K Homology domain-containing protein (FUBP1) in Felis catus

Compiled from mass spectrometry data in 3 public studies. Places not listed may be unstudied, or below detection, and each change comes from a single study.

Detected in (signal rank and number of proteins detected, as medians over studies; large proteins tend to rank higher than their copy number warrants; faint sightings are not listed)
• renal medulla | rank 490 of 2400 (1 study)
• renal cortex | rank 520 of 2600 (1 study)
• oocytes | rank 990 of 3200 (1 study)
• brain | rank 840 of 1300 (1 study)